PFD0725c, ATPase ASNA1 homolog in Plasmodium falciparum

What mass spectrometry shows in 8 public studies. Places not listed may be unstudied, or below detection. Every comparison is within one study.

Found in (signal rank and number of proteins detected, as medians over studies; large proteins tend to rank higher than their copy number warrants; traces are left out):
asexual blood stage (Plasmodium falciparum with Homo sapiens) — #1000 of 5900 (1 study)
ookinetes — #500 of 1400 (1 study)
stage V gametocytes — #650 of 2300 (1 study)
cultured cells — #1100 of 3800 (2 studies, 950 to 1200)
gametocytes — #1300 of 3300 (2 studies, 520 to 2100)

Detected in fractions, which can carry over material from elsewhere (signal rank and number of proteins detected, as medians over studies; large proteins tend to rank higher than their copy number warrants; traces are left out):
gametocytes, 45-60% sucrose fraction — #300 of 1700 (1 study)
gametocytes, 35-45% sucrose fraction — #400 of 1700 (1 study)
gametocytes, 25-35% sucrose fraction — #460 of 1600 (1 study)

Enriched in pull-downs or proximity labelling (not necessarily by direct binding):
PfSAMS-GFP-BirA pull-down vs wild-type NF54 control pull-down, in streptavidin pull-downs from schizont-stage Plasmodium falciparum NF54 parasites cultured in human erythrocytes: 3.3-fold (n=3)